# TCDM_13977, inorganic diphosphatase, Trypanosoma cruzi [V5BSV4]

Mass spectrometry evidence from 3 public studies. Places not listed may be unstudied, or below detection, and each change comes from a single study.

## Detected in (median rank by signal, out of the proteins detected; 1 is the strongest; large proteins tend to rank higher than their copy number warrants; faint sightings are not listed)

cultured cells: no. 1100 of 3200 (3 studies, 1000 to 1300)
cultured cells (Trypanosoma cruzi with Rattus norvegicus): no. 1700 of 3100 (1 study)

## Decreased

Trypanosoma cruzi Sylvio X10 metacyclic trypomastigotes purified from culture vs Trypanosoma cruzi Sylvio X10 epimastigotes from axenic culture; metacyclic trypomastigotes vs epimastigotes: 1.4-fold (n=4)
Trypanosoma cruzi Sylvio X10 amastigotes purified from infected H9-C2 cardiomyocyte cultures vs Trypanosoma cruzi Sylvio X10 epimastigotes from axenic culture; amastigotes vs epimastigotes: 2.2-fold (n=4)
Trypanosoma cruzi Sylvio X10 cell culture-derived trypomastigotes from infected H9-C2 cardiomyocyte cultures vs Trypanosoma cruzi Sylvio X10 epimastigotes from axenic culture; cell-derived trypomastigotes vs epimastigotes: 2.8-fold (n=4)